Coagulation factor XIII B chain (F13B) in Macaca mulatta

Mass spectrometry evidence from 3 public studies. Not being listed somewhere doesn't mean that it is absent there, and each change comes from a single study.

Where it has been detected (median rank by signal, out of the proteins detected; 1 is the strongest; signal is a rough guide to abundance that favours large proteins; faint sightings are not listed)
- femoral vein [rank 1500 of 3300 (1 study)]

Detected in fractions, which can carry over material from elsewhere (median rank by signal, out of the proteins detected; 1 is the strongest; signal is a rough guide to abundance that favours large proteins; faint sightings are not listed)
- blood plasma, depleted of abundant proteins [rank 87 of 300 (1 study)]

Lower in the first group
- albumin-depleted amniotic fluid from pregnant rhesus macaques; gestation day 110 vs day 85: 1.4× (n=7)
- albumin-depleted amniotic fluid from pregnant rhesus macaques; gestation day 135 vs day 85: 1.4× (n=7)